## PA14_36870 (Putative short-chain dehydrogenase) in Pseudomonas aeruginosa

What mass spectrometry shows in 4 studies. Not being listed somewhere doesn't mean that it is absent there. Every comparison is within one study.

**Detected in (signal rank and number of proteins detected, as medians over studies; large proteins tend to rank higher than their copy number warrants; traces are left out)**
* cultured cells  #1500 of 2800 (3 studies, 1000 to 1800)

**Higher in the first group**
* 10 h vs 1 h of growth, in Pseudomonas aeruginosa PA14 liquid cultures: 1.6-fold (n=4)

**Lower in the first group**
* transition to carbon starvation (immediately after switch) vs 48 h nitrogen starvation, in Pseudomonas aeruginosa UCBPP-PA14 cells in MOPS minimal medium: 1.5-fold (n=4)
* 24 h carbon starvation (after nitrogen starvation) vs 48 h nitrogen starvation, in Pseudomonas aeruginosa UCBPP-PA14 cells in MOPS minimal medium: 2.4-fold (n=4)
* nutrient-replete growth vs 48 h nitrogen starvation, in Pseudomonas aeruginosa UCBPP-PA14 cells in MOPS minimal medium: 85-fold (n=4)